== Uncharacterized protein (PF3D7_1140400), Plasmodium falciparum [Q8IHW1] ==

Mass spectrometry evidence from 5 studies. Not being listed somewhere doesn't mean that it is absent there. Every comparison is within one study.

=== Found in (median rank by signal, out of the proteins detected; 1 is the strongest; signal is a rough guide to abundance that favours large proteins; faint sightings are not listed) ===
- gametocytes — #1200 of 4300 (1 study)
- cultured cells (Plasmodium falciparum with Homo sapiens) — #1100 of 2500 (1 study)
- cultured cells — #1900 of 3800 (2 studies)

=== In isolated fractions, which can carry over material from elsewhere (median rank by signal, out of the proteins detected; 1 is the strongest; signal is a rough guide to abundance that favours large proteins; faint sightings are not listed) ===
- gametocytes, 25-35% sucrose fraction — #110 of 1600 (1 study)
- gametocytes, 35-45% sucrose fraction — #160 of 1700 (1 study)
- gametocytes, 45-60% sucrose fraction — #450 of 1700 (1 study)

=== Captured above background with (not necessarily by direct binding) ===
- PhIL1-BirA-GFP with biotin vs wild-type 3D7 with biotin — streptavidin pull-downs from Plasmodium falciparum PfPhIL1-BirA-GFP blood-stage parasites vs streptavidin pull-downs from Plasmodium falciparum 3D7 blood-stage parasites — 9.1x (n=2)